**Rattus norvegicus Tbl2, Transducin beta-like protein 2**

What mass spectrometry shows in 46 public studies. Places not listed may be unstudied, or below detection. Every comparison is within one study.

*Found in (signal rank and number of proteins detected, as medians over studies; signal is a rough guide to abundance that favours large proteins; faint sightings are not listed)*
* INS-1E cells; #1200 of 6300 (2 studies, 740 to 1600)
* submandibular gland; #1000 of 4700 (1 study)
* liver; #940 of 3600 (8 studies, middle half 840 to 1000)
* R28 cells; #1100 of 4200 (1 study)
* INS-1 cells; #1200 of 5000 (1 study)
* neurointermediate lobe of pituitary; #1400 of 7000 (1 study)
* spinal cord; #1600 of 6700 (2 studies, 1300 to 2000)
* frontal cortex; #1600 of 6700 (1 study)
* heart primordium; #1700 of 7200 (1 study)
* testis; #1600 of 5600 (1 study)
* spermatids; #1400 of 4200 (1 study)
* spermatocytes; #1400 of 4300 (1 study)
* cultured neuronal cells; #1900 of 6300 (1 study)
* cardiomyocyte-neuron co-culture; #1200 of 2500 (1 study)
* primitive heart tube; #2100 of 7100 (1 study)
* biotube graft; #1000 of 1600 (1 study)
* RCS cells; #1600 of 3400 (1 study)
* bone marrow mesenchymal stromal cells; #2400 of 7300 (1 study)
* primary hepatocytes; #1300 of 2200 (1 study)
* Sertoli cells; #2200 of 4400 (1 study)
* cardiomyocytes; #2500 of 5500 (1 study)
* hippocampus; #3100 of 8000 (3 studies, 3000 to 4000)
* lung; #3000 of 7600 (2 studies, 2600 to 3400)
* left atrium; #2600 of 5600 (1 study)
* right atrium; #2700 of 5700 (1 study)
* astrocytes; #2200 of 3700 (1 study)
* kidney; #3000 of 7300 (3 studies, 2700 to 4400)
* thymus; #2200 of 3800 (1 study)
* PC12 cells; #2200 of 3600 (1 study)
* atrial cardiomyocytes; #2500 of 4400 (1 study)
* kidney tubules; #2900 of 5900 (1 study)
* cortical neurons; #2700 of 4700 (1 study)
* right ventricle; #2900 of 5300 (1 study)
* left ventricle; #3000 of 5400 (1 study)
* heart; #3400 of 6400 (3 studies, 3200 to 3900)
* glomerulus; #3400 of 6200 (1 study)
* NR8383 cells; #3600 of 6000 (1 study)
* trigeminal ganglion; #3300 of 4800 (1 study)

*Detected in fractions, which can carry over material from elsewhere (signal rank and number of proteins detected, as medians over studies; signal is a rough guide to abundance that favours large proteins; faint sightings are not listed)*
* L6 myoblasts, membranes; #410 of 6200 (1 study)
* INS-1E cells, membranes; #640 of 9300 (1 study)
* liver, microsomes; #940 of 5400 (1 study)
* frontal cortex, synaptosomes; #1200 of 6700 (1 study)
* INS-1E cells, nucleus; #2300 of 9300 (1 study)

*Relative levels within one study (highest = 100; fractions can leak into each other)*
* fractions of INS-1E cells: membranes 100, whole 32, nucleus 20, cytoplasm 2

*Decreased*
* membrane-enriched fraction of rat L6 myoblast cell line differentiated into myotubes | 3 days of differentiation vs undifferentiated myoblasts | 1.5-fold (n=3)
* membrane-enriched fraction of rat L6 myoblast cell line differentiated into myotubes | 7-day myotubes vs undifferentiated myoblasts | 2-fold (n=3)

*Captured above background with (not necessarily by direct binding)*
* streptavidin pull-downs of pacSph-labelled sphingolipid-protein complexes from Sgpl1-knockout rat Ins1E cells | UV crosslinking vs no UV, after pacSph labelling | 3-fold (n=4, technical repeats)

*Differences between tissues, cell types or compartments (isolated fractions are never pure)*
* Rattus norvegicus INS-1E cells | cytoplasm vs total lysate | 27-fold lower (n=3)
* Rattus norvegicus INS-1E cells | membrane fraction vs total lysate | 2.5-fold higher (n=3)
* Rattus norvegicus INS-1E cells | nucleus vs total lysate | 1.6-fold lower (n=3)
* Rattus norvegicus | testis vs kidney | 2.3-fold higher (n=4)